Gallus gallus NDUFS7 Complex I-20kD

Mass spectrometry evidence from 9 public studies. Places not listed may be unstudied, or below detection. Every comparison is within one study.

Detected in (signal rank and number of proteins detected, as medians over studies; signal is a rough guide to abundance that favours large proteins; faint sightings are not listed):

- liver  #700 of 5300 (1 study)
- midbrain  #750 of 5800 (1 study)
- chondrogenic micromass culture  #1200 of 5900 (1 study)
- brain  #1200 of 6300 (1 study)
- breast muscle  #780 of 1300 (1 study)
- DT40 cells  #1800 of 5100 (2 studies, 1000 to 2500)
- bursa of Fabricius (Gallus gallus with Reticuloendotheliosis virus)  #2800 of 5600 (1 study)

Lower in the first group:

- day 15 vs day 1 of chondrogenic culture [chondrogenic micromass cultures from chicken embryonic limb bud chondroprogenitor cells]: 1.7-fold (n=3)

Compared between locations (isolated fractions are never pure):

- migrasomes (trypsin) vs cell body [Gallus gallus embryo cells]: 2.2-fold higher (n=2)